Title: Protein content of human SH-SY5Y neuroblastoma cells [1-482 of 9645]

SH-SY5Y is a subclone of a human neuroblastoma line and is widely used as a model of catecholaminergic neurons. These cells were grown in DMEM with fetal bovine serum. Before lysis they were serum-starved for 4 hours as the unstimulated arm of a 33-cell-line proteome and phosphoproteome atlas.

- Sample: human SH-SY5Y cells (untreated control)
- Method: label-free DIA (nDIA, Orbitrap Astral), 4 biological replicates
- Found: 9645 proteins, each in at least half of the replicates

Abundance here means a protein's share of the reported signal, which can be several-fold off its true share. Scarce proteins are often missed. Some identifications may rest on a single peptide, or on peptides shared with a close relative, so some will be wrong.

- H4C1, Histone H4	3.2%
- H1-3, Histone H1.3	1.4%
- EEF1A1, Elongation factor 1-alpha 1	1.4%
- ACTB, Actin, cytoplasmic 1	1%
- H2AC4/H2AC25, Histone H2A type 1-B/E	0.99%
- H3C1, Histone H3.1	0.82%
- H1-5, Histone H1.5	0.81%
- GAPDH, Glyceraldehyde-3-phosphate dehydrogenase	0.76%
- H2BC21, Histone H2B type 2-E	0.69%
- TUBB4B, Tubulin beta-4B chain	0.62%
- PPIA, Peptidyl-prolyl cis-trans isomerase A	0.57%
- HSP90AB1, Heat shock protein HSP 90-beta	0.52%
- TUBA1B, Tubulin alpha-1B chain	0.48%
- TUBB2A, Tubulin beta-2A chain	0.47%
- CFL1, Cofilin-1	0.41%
- TUBB, Tubulin beta chain	0.38%
- LDHB, L-lactate dehydrogenase B chain	0.37%
- HNRNPA2B1, Heterogeneous nuclear ribonucleoproteins A2/B1	0.37%
- HSPA8, Heat shock cognate 71 kDa protein	0.35%
- ENO1, Alpha-enolase	0.35%
- RPS27A, Ubiquitin-ribosomal protein eS31 fusion protein	0.34%
- PKM, Pyruvate kinase PKM	0.33%
- STMN1, Stathmin	0.32%
- TRAP1, Heat shock protein 75 kDa, mitochondrial	0.31%
- RPS16, Small ribosomal subunit protein uS9	0.29%
- HSP90AA1, Heat shock protein HSP 90-alpha	0.29%
- YWHAB, 14-3-3 protein beta/alpha	0.27%
- H2AZ1/H2AZ2, Histone H2A.Z	0.26%
- ARF3, ADP-ribosylation factor 3	0.25%
- H1-2, Histone H1.2	0.25%
- HNRNPK, Heterogeneous nuclear ribonucleoprotein K	0.24%
- HSPE1, 10 kDa heat shock protein, mitochondrial	0.24%
- TPM4, Tropomyosin alpha-4 chain	0.23%
- RPSA, Small ribosomal subunit protein uS2	0.22%
- LDHA, L-lactate dehydrogenase A chain	0.22%
- YWHAE, 14-3-3 protein epsilon	0.22%
- PFN1, Profilin-1	0.21%
- PRDX1, Peroxiredoxin-1	0.21%
- UCHL1, Ubiquitin carboxyl-terminal hydrolase isozyme L1	0.2%
- HSPA1A/HSPA1B, Heat shock 70 kDa protein 1A	0.2%
- NCL, Nucleolin	0.2%
- ANXA5, Annexin A5	0.2%
- TPM3, Tropomyosin alpha-3 chain	0.19%
- VIM, Vimentin	0.19%
- SUMO2, Small ubiquitin-related modifier 2	0.18%
- POTEKP, Putative beta-actin-like protein 3	0.18%
- HNRNPD, Heterogeneous nuclear ribonucleoprotein D0	0.18%
- H2AC21, Histone H2A type 2-B	0.17%
- PGK1, Phosphoglycerate kinase 1	0.17%
- HNRNPA1, Heterogeneous nuclear ribonucleoprotein A1	0.17%
- SNRPD3, Small nuclear ribonucleoprotein Sm D3	0.17%
- HNRNPC, Heterogeneous nuclear ribonucleoproteins C1/C2	0.17%
- HSPD1, 60 kDa heat shock protein, mitochondrial	0.17%
- EIF4A1, Eukaryotic initiation factor 4A-I	0.17%
- HNRNPU, Heterogeneous nuclear ribonucleoprotein U	0.17%
- TMSB4X, Thymosin beta-4	0.16%
- RPL4, Large ribosomal subunit protein uL4	0.16%
- VDAC2, Non-selective voltage-gated ion channel VDAC2	0.16%
- EIF5A, Eukaryotic translation initiation factor 5A-1	0.16%
- ACTG1, Actin, cytoplasmic 2	0.16%
- FDPS, Farnesyl pyrophosphate synthase	0.15%
- RPLP2, Large ribosomal subunit protein P2	0.15%
- RPL27, Large ribosomal subunit protein eL27	0.15%
- RPL27A, Large ribosomal subunit protein uL15	0.15%
- HNRNPH1, Heterogeneous nuclear ribonucleoprotein H	0.15%
- YWHAZ, 14-3-3 protein zeta/delta	0.15%
- PABPC1, Polyadenylate-binding protein 1	0.14%
- EEF2, Elongation factor 2	0.14%
- NME1, Nucleoside diphosphate kinase A	0.14%
- RPS9, Small ribosomal subunit protein uS4	0.14%
- GSTP1, Glutathione S-transferase P	0.14%
- RPL7A, Large ribosomal subunit protein eL8	0.14%
- RPL6, Large ribosomal subunit protein eL6	0.14%
- RPL7, Large ribosomal subunit protein uL30	0.14%
- RPS14, Small ribosomal subunit protein uS11	0.14%
- DDX5, Probable ATP-dependent RNA helicase DDX5	0.14%
- CKB, Creatine kinase B-type	0.14%
- RPS3, Small ribosomal subunit protein uS3	0.14%
- TAF15, TATA-binding protein-associated factor 2N	0.13%
- H1-4, Histone H1.4	0.13%
- RPS4X, Small ribosomal subunit protein eS4, X isoform	0.13%
- RPLP0, Large ribosomal subunit protein uL10	0.13%
- RPS13, Small ribosomal subunit protein uS15	0.13%
- NME2, Nucleoside diphosphate kinase B	0.13%
- MIF, Macrophage migration inhibitory factor	0.13%
- ILF2, Interleukin enhancer-binding factor 2	0.13%
- EIF4A2, Eukaryotic initiation factor 4A-II	0.13%
- CCT8, T-complex protein 1 subunit theta	0.13%
- SRSF3, Serine/arginine-rich splicing factor 3	0.12%
- HNRNPM, Heterogeneous nuclear ribonucleoprotein M	0.12%
- SLC25A5, ADP/ATP translocase 2	0.12%
- MDH2, Malate dehydrogenase, mitochondrial	0.12%
- PTMA, Prothymosin alpha	0.12%
- PDIA3, Protein disulfide-isomerase A3	0.12%
- RAN, GTP-binding nuclear protein Ran	0.12%
- ALDOA, Fructose-bisphosphate aldolase A	0.12%
- HNRNPDL, Heterogeneous nuclear ribonucleoprotein D-like	0.12%
- ATP5F1A, ATP synthase F(1) complex subunit alpha, mitochondrial	0.12%
- PCBP1, Poly(rC)-binding protein 1	0.12%
- TPI1, Triosephosphate isomerase	0.12%
- RPL23A, Large ribosomal subunit protein uL23	0.12%
- MYH14, Myosin-14	0.12%
- NAP1L1, Nucleosome assembly protein 1-like 1	0.12%
- RPS25, Small ribosomal subunit protein eS25	0.12%
- RPL35A, Large ribosomal subunit protein eL33	0.11%
- PSMB6, Proteasome subunit beta type-6	0.11%
- FSCN1, Fascin	0.11%
- PCBP2, Poly(rC)-binding protein 2	0.11%
- CCT6A, T-complex protein 1 subunit zeta	0.11%
- DDX39A, ATP-dependent RNA helicase DDX39A	0.11%
- MYL6B, Myosin light chain 6B	0.11%
- RPL14, Large ribosomal subunit protein eL14	0.11%
- HSPA5, Endoplasmic reticulum chaperone BiP	0.11%
- ALYREF, THO complex subunit 4	0.11%
- HSPA9, Stress-70 protein, mitochondrial	0.11%
- FUS, RNA-binding protein FUS	0.1%
- RPL31, Large ribosomal subunit protein eL31	0.1%
- RPL12, Large ribosomal subunit protein uL11	0.1%
- CALML3, Calmodulin-like protein 3	0.1%
- ATP5F1B, ATP synthase F(1) complex subunit beta, mitochondrial	0.1%
- COX5B, Cytochrome c oxidase subunit 5B, mitochondrial	0.1%
- RDX, Radixin	0.1%
- EEF1G, Elongation factor 1-gamma	0.1%
- PRDX6, Peroxiredoxin-6	0.1%
- UBE2L3, Ubiquitin-conjugating enzyme E2 L3	0.1%
- RPS7, Small ribosomal subunit protein eS7	0.1%
- CLTC, Clathrin heavy chain 1	0.1%
- MYH10, Myosin-10	0.099%
- CCT4, T-complex protein 1 subunit delta	0.098%
- RPL8, Large ribosomal subunit protein uL2	0.098%
- DHX9, ATP-dependent RNA helicase A	0.096%
- RAB7A, Ras-related protein Rab-7a	0.096%
- RPS2, Small ribosomal subunit protein uS5	0.096%
- H3-7, Histone H3-7	0.094%
- RPL13, Large ribosomal subunit protein eL13	0.093%
- RPS12, Small ribosomal subunit protein eS12	0.093%
- SFPQ, Splicing factor, proline- and glutamine-rich	0.093%
- TCP1, T-complex protein 1 subunit alpha	0.092%
- RPL10A, Large ribosomal subunit protein uL1	0.092%
- RPL19, Large ribosomal subunit protein eL19	0.091%
- AHCY, Adenosylhomocysteinase	0.091%
- RPL18, Large ribosomal subunit protein eL18	0.091%
- PSMA8, Proteasome subunit alpha-type 8	0.09%
- RPS8, Small ribosomal subunit protein eS8	0.09%
- NASP, Nuclear autoantigenic sperm protein	0.09%
- VDAC1, Non-selective voltage-gated ion channel VDAC1	0.09%
- RPL13A, Large ribosomal subunit protein uL13	0.09%
- RPS18, Small ribosomal subunit protein uS13	0.09%
- RPS10, Small ribosomal subunit protein eS10	0.089%
- PHB2, Prohibitin-2	0.089%
- SNRPD1, Small nuclear ribonucleoprotein Sm D1	0.089%
- MDH1, Malate dehydrogenase, cytoplasmic	0.088%
- YBX1, Y-box-binding protein 1	0.087%
- BANF1, Barrier-to-autointegration factor	0.087%
- HSP90B1, Endoplasmin	0.087%
- PRDX5, Peroxiredoxin-5, mitochondrial	0.086%
- TUBB6, Tubulin beta-6 chain	0.086%
- PHGDH, D-3-phosphoglycerate dehydrogenase	0.086%
- PGD, 6-phosphogluconate dehydrogenase, decarboxylating	0.085%
- HNRNPA3, Heterogeneous nuclear ribonucleoprotein A3	0.085%
- DDX3Y, ATP-dependent RNA helicase DDX3Y	0.085%
- SOD1, Superoxide dismutase [Cu-Zn]	0.084%
- NPM1, Nucleophosmin	0.084%
- RPL21, Large ribosomal subunit protein eL21	0.083%
- CCT2, T-complex protein 1 subunit beta	0.083%
- PARK7, Parkinson disease protein 7	0.083%
- HMGB2, High mobility group protein B2	0.082%
- KHDRBS1, KH domain-containing, RNA-binding, signal transduction-associated protein 1	0.082%
- HMGB1, High mobility group protein B1	0.081%
- RPL17, Large ribosomal subunit protein uL22	0.081%
- CLTCL1, Clathrin heavy chain 2	0.081%
- NACA, Nascent polypeptide-associated complex subunit alpha, muscle-specific form	0.081%
- RPS19, Small ribosomal subunit protein eS19	0.08%
- PA2G4, Proliferation-associated protein 2G4	0.079%
- SYNCRIP, Heterogeneous nuclear ribonucleoprotein Q	0.078%
- HNRNPA0, Heterogeneous nuclear ribonucleoprotein A0	0.078%
- VCP, Transitional endoplasmic reticulum ATPase	0.078%
- MACROH2A1, Core histone macro-H2A.1	0.077%
- SSB, Lupus La protein	0.077%
- RPS11, Small ribosomal subunit protein uS17	0.077%
- ILF3, Interleukin enhancer-binding factor 3	0.077%
- YWHAQ, 14-3-3 protein theta	0.076%
- RPS21, Small ribosomal subunit protein eS21	0.075%
- RPL38, Large ribosomal subunit protein eL38	0.075%
- MARCKS, Myristoylated alanine-rich C-kinase substrate	0.075%
- SRSF1, Serine/arginine-rich splicing factor 1	0.074%
- RPL26, Large ribosomal subunit protein uL24	0.074%
- S100A11, Protein S100-A11	0.074%
- PPIB, Peptidyl-prolyl cis-trans isomerase B	0.074%
- SEC61B, Protein transport protein Sec61 subunit beta	0.073%
- ARPC4, Actin-related protein 2/3 complex subunit 4	0.073%
- KHSRP, Far upstream element-binding protein 2	0.073%
- PDIA6, Protein disulfide-isomerase A6	0.073%
- PSMB2, Proteasome subunit beta type-2	0.073%
- RBMX, RNA-binding motif protein, X chromosome	0.073%
- HNRNPL, Heterogeneous nuclear ribonucleoprotein L	0.072%
- MYL6, Myosin light polypeptide 6	0.072%
- PHB1, Prohibitin 1	0.072%
- TXN, Thioredoxin	0.072%
- YWHAG, 14-3-3 protein gamma	0.071%
- RPL11, Large ribosomal subunit protein uL5	0.071%
- ANXA2, Annexin A2	0.071%
- PRDX3, Thioredoxin-dependent peroxide reductase, mitochondrial	0.07%
- CANX, Calnexin	0.07%
- NONO, Non-POU domain-containing octamer-binding protein	0.07%
- STIP1, Stress-induced-phosphoprotein 1	0.07%
- FUBP1, Far upstream element-binding protein 1	0.069%
- ADH5, Alcohol dehydrogenase class-3	0.068%
- C1QBP, Complement component 1 Q subcomponent-binding protein, mitochondrial	0.068%
- SLC25A6, ADP/ATP translocase 3	0.068%
- MATR3, Matrin-3	0.068%
- SETSIP, Protein SETSIP	0.068%
- CALM1/CALM2/CALM3, Calmodulin-1	0.068%
- RPL5, Large ribosomal subunit protein uL18	0.067%
- UBA1, Ubiquitin-like modifier-activating enzyme 1	0.067%
- PRDX2, Peroxiredoxin-2	0.067%
- EEF1D, Elongation factor 1-delta	0.066%
- RPS3A, Small ribosomal subunit protein eS1	0.066%
- HNRNPH3, Heterogeneous nuclear ribonucleoprotein H3	0.066%
- PSMA1, Proteasome subunit alpha type-1	0.066%
- HADHB, Trifunctional enzyme subunit beta, mitochondrial	0.066%
- VDAC3, Non-selective voltage-gated ion channel VDAC3	0.065%
- PSMA6, Proteasome subunit alpha type-6	0.065%
- CLIC1, Chloride intracellular channel protein 1	0.065%
- RUVBL2, RuvB-like 2	0.065%
- ENO3, Beta-enolase	0.064%
- CCT3, T-complex protein 1 subunit gamma	0.064%
- PRMT1, Protein arginine N-methyltransferase 1	0.064%
- RPL36, Large ribosomal subunit protein eL36	0.063%
- CAND1, Cullin-associated NEDD8-dissociated protein 1	0.063%
- CSE1L, Exportin-2	0.063%
- EFTUD2, 116 kDa U5 small nuclear ribonucleoprotein component	0.062%
- RPL35, Large ribosomal subunit protein uL29	0.062%
- PABPC4, Polyadenylate-binding protein 4	0.062%
- TBCA, Tubulin-specific chaperone A	0.062%
- TALDO1, Transaldolase	0.062%
- RPS20, Small ribosomal subunit protein uS10	0.062%
- GMPS, GMP synthase [glutamine-hydrolyzing]	0.062%
- SRSF7, Serine/arginine-rich splicing factor 7	0.062%
- XRCC6, X-ray repair cross-complementing protein 6	0.061%
- HNRNPAB, Heterogeneous nuclear ribonucleoprotein A/B	0.061%
- KPNB1, Importin subunit beta-1	0.061%
- ALDOC, Fructose-bisphosphate aldolase C	0.061%
- GOT2, Aspartate aminotransferase, mitochondrial	0.061%
- SERBP1, SERPINE1 mRNA-binding protein 1	0.061%
- RPL15, Large ribosomal subunit protein eL15	0.06%
- RPL9, Large ribosomal subunit protein uL6	0.06%
- GDI2, Rab GDP dissociation inhibitor beta	0.06%
- RAB1B, Ras-related protein Rab-1B	0.06%
- MT-CO2, Cytochrome c oxidase subunit 2	0.06%
- SRM, Spermidine synthase	0.06%
- TRIM28, Transcription intermediary factor 1-beta	0.06%
- HSD17B10, 3-hydroxyacyl-CoA dehydrogenase type-2	0.06%
- XRCC5, X-ray repair cross-complementing protein 5	0.06%
- IDH2, Isocitrate dehydrogenase [NADP], mitochondrial	0.06%
- COA6, Cytochrome c oxidase assembly factor 6 homolog	0.06%
- RPL29, Large ribosomal subunit protein eL29	0.059%
- TUBA3C/TUBA3D, Tubulin alpha-3C chain	0.059%
- RPS24, Small ribosomal subunit protein eS24	0.059%
- PPP2R1A, Serine/threonine-protein phosphatase 2A 65 kDa regulatory subunit A alpha isoform	0.059%
- SRSF2, Serine/arginine-rich splicing factor 2	0.059%
- P4HB, Protein disulfide-isomerase	0.058%
- LRRC59, Leucine-rich repeat-containing protein 59	0.058%
- RACK1, Small ribosomal subunit protein RACK1	0.058%
- HSPB1, Heat shock protein beta-1	0.058%
- ANP32A, Acidic leucine-rich nuclear phosphoprotein 32 family member A	0.058%
- PARP1, Poly [ADP-ribose] polymerase 1	0.058%
- TMPO, Lamina-associated polypeptide 2, isoform alpha	0.057%
- RAB5A, Ras-related protein Rab-5A	0.057%
- RPS15A, Small ribosomal subunit protein uS8	0.057%
- RALY, RNA-binding protein Raly	0.057%
- SRP14, Signal recognition particle 14 kDa protein	0.057%
- COX4I1, Cytochrome c oxidase subunit 4 isoform 1, mitochondrial	0.057%
- CCT5, T-complex protein 1 subunit epsilon	0.056%
- MTHFD1, C-1-tetrahydrofolate synthase, cytoplasmic	0.056%
- GLRX3, Glutaredoxin-3	0.056%
- TAGLN2, Transgelin-2	0.056%
- PSAT1, Phosphoserine aminotransferase	0.056%
- RPL3, Large ribosomal subunit protein uL3	0.056%
- RAD23B, UV excision repair protein RAD23 homolog B	0.056%
- PSME1, Proteasome activator complex subunit 1	0.056%
- GSTO1, Glutathione S-transferase omega-1	0.055%
- RPL32, Large ribosomal subunit protein eL32	0.055%
- CS, Citrate synthase, mitochondrial	0.055%
- PABPN1, Polyadenylate-binding protein 2	0.055%
- DPYSL2, Dihydropyrimidinase-related protein 2	0.055%
- GPI, Glucose-6-phosphate isomerase	0.055%
- PPA1, Inorganic pyrophosphatase	0.055%
- RPS17, Small ribosomal subunit protein eS17	0.055%
- RPL24, Large ribosomal subunit protein eL24	0.055%
- DUT, Deoxyuridine 5'-triphosphate nucleotidohydrolase, mitochondrial	0.055%
- TUBB4A, Tubulin beta-4A chain	0.054%
- GLOD4, Glyoxalase domain-containing protein 4	0.054%
- TUFM, Elongation factor Tu, mitochondrial	0.054%
- LMNB1, Lamin-B1	0.054%
- SERPINH1, Serpin H1	0.054%
- CRIP2, Cysteine-rich protein 2	0.054%
- HDGF, Hepatoma-derived growth factor	0.054%
- ACP1, Low molecular weight phosphotyrosine protein phosphatase	0.054%
- ELAVL1, ELAV-like protein 1	0.054%
- GLO1, Lactoylglutathione lyase	0.054%
- PEBP1, Phosphatidylethanolamine-binding protein 1	0.054%
- FKBP4, Peptidyl-prolyl cis-trans isomerase FKBP4	0.054%
- ARF4, ADP-ribosylation factor 4	0.053%
- SNU13, NHP2-like protein 1	0.053%
- ACAT1, Acetyl-CoA acetyltransferase, mitochondrial	0.053%
- ARHGDIA, Rho GDP-dissociation inhibitor 1	0.053%
- PRKDC, DNA-dependent protein kinase catalytic subunit	0.052%
- HSPA4, Heat shock 70 kDa protein 4	0.052%
- GNAI1, Guanine nucleotide-binding protein G(i) subunit alpha-1	0.052%
- SUB1, Activated RNA polymerase II transcriptional coactivator p15	0.052%
- TOP1MT, DNA topoisomerase I, mitochondrial	0.052%
- PDAP1, 28 kDa heat- and acid-stable phosphoprotein	0.052%
- CRABP2, Cellular retinoic acid-binding protein 2	0.052%
- CACYBP, Calcyclin-binding protein	0.052%
- RPS10P5, Putative ribosomal protein eS10-like	0.051%
- UBE2N, Ubiquitin-conjugating enzyme E2 N	0.051%
- AHSA1, Activator of 90 kDa heat shock protein ATPase homolog 1	0.051%
- NEDD8, Ubiquitin-like protein NEDD8	0.051%
- RUVBL1, RuvB-like 1	0.051%
- APEX1, DNA repair nuclease/redox regulator APEX1	0.051%
- DDX39B, Spliceosome RNA helicase DDX39B	0.051%
- HMGB3, High mobility group protein B3	0.05%
- BLMH, Bleomycin hydrolase	0.05%
- NUTF2, Nuclear transport factor 2	0.05%
- CCT7, T-complex protein 1 subunit eta	0.05%
- ATP5PO, ATP synthase peripheral stalk subunit OSCP, mitochondrial	0.05%
- UBE2V1, Ubiquitin-conjugating enzyme E2 variant 1	0.05%
- LSM3, U6 snRNA-associated Sm-like protein LSm3	0.05%
- DDOST, Dolichyl-diphosphooligosaccharide--protein glycosyltransferase 48 kDa subunit	0.05%
- PSMC5, 26S proteasome regulatory subunit 8	0.05%
- RPL28, Large ribosomal subunit protein eL28	0.05%
- RPL23, Large ribosomal subunit protein uL14	0.049%
- DDX21, Nucleolar RNA helicase 2	0.049%
- CAPZA1, F-actin-capping protein subunit alpha-1	0.049%
- PEPD, Xaa-Pro dipeptidase	0.049%
- PTBP1, Polypyrimidine tract-binding protein 1	0.049%
- FAU, Ubiquitin-like FUBI-ribosomal protein eS30 fusion protein	0.049%
- LASP1, LIM and SH3 domain protein 1	0.049%
- PPP1CA, Serine/threonine-protein phosphatase PP1-alpha catalytic subunit	0.049%
- GANAB, Neutral alpha-glucosidase AB	0.049%
- HNRNPR, Heterogeneous nuclear ribonucleoprotein R	0.049%
- ATP1A1, Sodium/potassium-transporting ATPase subunit alpha-1	0.049%
- RBM3, RNA-binding protein 3	0.048%
- NAP1L4, Nucleosome assembly protein 1-like 4	0.048%
- DBN1, Drebrin	0.048%
- PDIA4, Protein disulfide-isomerase A4	0.048%
- SEPTIN11, Septin-11	0.048%
- CCT6B, T-complex protein 1 subunit zeta-2	0.048%
- SSBP1, Single-stranded DNA-binding protein, mitochondrial	0.048%
- LRPPRC, Leucine-rich PPR motif-containing protein, mitochondrial	0.047%
- RBP1, Retinol-binding protein 1	0.047%
- ERP29, Endoplasmic reticulum resident protein 29	0.047%
- FASN, Fatty acid synthase	0.047%
- SNRPA1, U2 small nuclear ribonucleoprotein A'	0.047%
- CAP1, Adenylyl cyclase-associated protein 1	0.047%
- IMPDH2, Inosine-5'-monophosphate dehydrogenase 2	0.047%
- OLA1, Obg-like ATPase 1	0.047%
- EIF3A, Eukaryotic translation initiation factor 3 subunit A	0.047%
- CSTB, Cystatin-B	0.047%
- G3BP2, Ras GTPase-activating protein-binding protein 2	0.046%
- CALU, Calumenin	0.046%
- PSMB1, Proteasome subunit beta type-1	0.046%
- LMNB2, Lamin-B2	0.046%
- SRI, Sorcin	0.046%
- SND1, Staphylococcal nuclease domain-containing protein 1	0.046%
- RPS26, Small ribosomal subunit protein eS26	0.046%
- SLC7A5, Large neutral amino acids transporter small subunit 1	0.046%
- DARS1, Aspartate--tRNA ligase, cytoplasmic	0.046%
- MYH9, Myosin-9	0.046%
- DBH, Dopamine beta-hydroxylase	0.046%
- RPS5, Small ribosomal subunit protein uS7	0.046%
- PPIAL4H, Peptidyl-prolyl cis-trans isomerase A-like 4H	0.045%
- PAICS, Bifunctional phosphoribosylaminoimidazole carboxylase/phosphoribosylaminoimidazole succinocarboxamide synthetase	0.045%
- SRSF4, Serine/arginine-rich splicing factor 4	0.045%
- FLNA, Filamin-A	0.045%
- PSMD4, 26S proteasome non-ATPase regulatory subunit 4	0.045%
- HSPH1, Heat shock protein 105 kDa	0.045%
- HNRNPF, Heterogeneous nuclear ribonucleoprotein F	0.045%
- MAGOHB, Protein mago nashi homolog 2	0.045%
- FH, Fumarate hydratase, mitochondrial	0.044%
- TKT, Transketolase	0.044%
- ACTN1, Alpha-actinin-1	0.044%
- TUBB3, Tubulin beta-3 chain	0.044%
- PRKCSH, Glucosidase 2 subunit beta	0.044%
- PLP2, Proteolipid protein 2	0.044%
- ACAA2, 3-ketoacyl-CoA thiolase, mitochondrial	0.044%
- RPS15, Small ribosomal subunit protein uS19	0.044%
- DPYSL3, Dihydropyrimidinase-related protein 3	0.044%
- H2BC1, Histone H2B type 1-A	0.044%
- ANXA2P2, Putative annexin A2-like protein	0.044%
- KRT7, Keratin, type II cytoskeletal 7	0.044%
- JPT1, Jupiter microtubule associated homolog 1	0.043%
- SSRP1, FACT complex subunit SSRP1	0.043%
- FBL, rRNA 2'-O-methyltransferase fibrillarin	0.043%
- PSMA5, Proteasome subunit alpha type-5	0.043%
- MAPRE1, Microtubule-associated protein RP/EB family member 1	0.043%
- H1-0, Histone H1.0	0.043%
- GNB2, Guanine nucleotide-binding protein G(I)/G(S)/G(T) subunit beta-2	0.043%
- RPS27, Small ribosomal subunit protein eS27	0.043%
- RTN4, Reticulon-4	0.042%
- USP14, Ubiquitin carboxyl-terminal hydrolase 14	0.042%
- ST13, Hsc70-interacting protein	0.042%
- APRT, Adenine phosphoribosyltransferase	0.042%
- SHMT2, Serine hydroxymethyltransferase, mitochondrial	0.042%
- SLC25A3, Solute carrier family 25 member 3	0.042%
- EEF1B2, Elongation factor 1-beta	0.042%
- CPSF6, Cleavage and polyadenylation specificity factor subunit 6	0.042%
- EIF3G, Eukaryotic translation initiation factor 3 subunit G	0.042%
- MCM6, DNA replication licensing factor MCM6	0.042%
- ACTR1A, Alpha-centractin	0.042%
- U2AF2, Splicing factor U2AF 65 kDa subunit	0.042%
- ACOT7, Cytosolic acyl coenzyme A thioester hydrolase	0.041%
- ATIC, Bifunctional purine biosynthesis protein ATIC	0.041%
- AKR1B1, Aldo-keto reductase family 1 member B1	0.041%
- EIF4A3, Eukaryotic initiation factor 4A-III	0.041%
- GET3, ATPase GET3	0.041%
- GART, Trifunctional purine biosynthetic protein adenosine-3	0.041%
- OTUB1, Ubiquitin thioesterase OTUB1	0.041%
- SNRPN, Small nuclear ribonucleoprotein-associated protein N	0.041%
- EIF4G1, Eukaryotic translation initiation factor 4 gamma 1	0.04%
- RAD23A, UV excision repair protein RAD23 homolog A	0.04%
- DBI, Acyl-CoA-binding protein	0.04%
- MCM3, DNA replication licensing factor MCM3	0.04%
- EIF5, Eukaryotic translation initiation factor 5	0.04%
- SRSF9, Serine/arginine-rich splicing factor 9	0.04%
- CBX3, Chromobox protein homolog 3	0.04%
- PRPF19, Pre-mRNA-processing factor 19	0.04%
- CARHSP1, Calcium-regulated heat-stable protein 1	0.04%
- ATP5MK, ATP synthase F(0) complex subunit k, mitochondrial	0.04%
- RBM8A, RNA-binding protein 8A	0.04%
- MCM2, DNA replication licensing factor MCM2	0.04%
- SNRPGP15, Putative small nuclear ribonucleoprotein G-like protein 15	0.04%
- PCNA, Proliferating cell nuclear antigen	0.04%
- API5, Apoptosis inhibitor 5	0.04%
- PSMC1, 26S proteasome regulatory subunit 4	0.039%
- RPL10, Large ribosomal subunit protein uL16	0.039%
- NPEPPS, Puromycin-sensitive aminopeptidase	0.039%
- PTGES3, Prostaglandin E synthase 3	0.039%
- EIF4B, Eukaryotic translation initiation factor 4B	0.039%
- TMSB10, Thymosin beta-10	0.039%
- HMGN1, Non-histone chromosomal protein HMG-14	0.039%
- RAC1, Ras-related C3 botulinum toxin substrate 1	0.039%
- RARS1, Arginine--tRNA ligase, cytoplasmic	0.039%
- IARS1, Isoleucine--tRNA ligase, cytoplasmic	0.039%
- DIABLO, Diablo IAP-binding mitochondrial protein	0.039%
- PSMD11, 26S proteasome non-ATPase regulatory subunit 11	0.038%
- FEN1, Flap endonuclease 1	0.038%
- IPO5, Importin-5	0.038%
- PSMA3, Proteasome subunit alpha type-3	0.038%
- RPN1, Dolichyl-diphosphooligosaccharide--protein glycosyltransferase subunit 1	0.038%
- MCM4, DNA replication licensing factor MCM4	0.038%
- PGAM1, Phosphoglycerate mutase 1	0.038%
- ACLY, ATP-citrate synthase	0.038%
- RPL22, Large ribosomal subunit protein eL22	0.038%
- BLVRA, Biliverdin reductase A	0.038%
- ATP5PB, ATP synthase peripheral stalk subunit b, mitochondrial	0.038%
- RPL30, Large ribosomal subunit protein eL30	0.038%
- HARS1, Histidine--tRNA ligase, cytoplasmic	0.038%
- PFDN2, Prefoldin subunit 2	0.037%
- BUB3, Mitotic checkpoint protein BUB3	0.037%
- EIF6, Eukaryotic translation initiation factor 6	0.037%
- OR1M1, Olfactory receptor 1M1	0.037%
- PCNP, PEST proteolytic signal-containing nuclear protein	0.037%
- TMX1, Thioredoxin-related transmembrane protein 1	0.037%
- SUPT16H, FACT complex subunit SPT16	0.037%
- OCIAD2, OCIA domain-containing protein 2	0.037%
- PAFAH1B2, Platelet-activating factor acetylhydrolase IB subunit alpha2	0.037%
- CDC42, Cell division control protein 42 homolog	0.037%
- DEK, Protein DEK	0.037%
- PSMD2, 26S proteasome non-ATPase regulatory subunit 2	0.037%
- PSMC3, 26S proteasome regulatory subunit 6A	0.037%
- FLNB, Filamin-B	0.036%
- GARS1, Glycine--tRNA ligase	0.036%
- PSMB5, Proteasome subunit beta type-5	0.036%
- SF3B1, Splicing factor 3B subunit 1	0.036%
- RAB11B, Ras-related protein Rab-11B	0.036%
- ABCF1, ATP-binding cassette sub-family F member 1	0.036%
- MGST2, Microsomal glutathione S-transferase 2	0.036%
- CDK1, Cyclin-dependent kinase 1	0.036%
- ANP32E, Acidic leucine-rich nuclear phosphoprotein 32 family member E	0.036%
- DYNC1H1, Cytoplasmic dynein 1 heavy chain 1	0.036%

Next to histones, chaperones and glycolytic enzymes, the list shows neuronal features: the neuron-enriched deubiquitinase UCHL1, the microtubule regulator stathmin and the tubulin isotype TUBB2A all rank high. This fits the neural crest origin of neuroblastoma.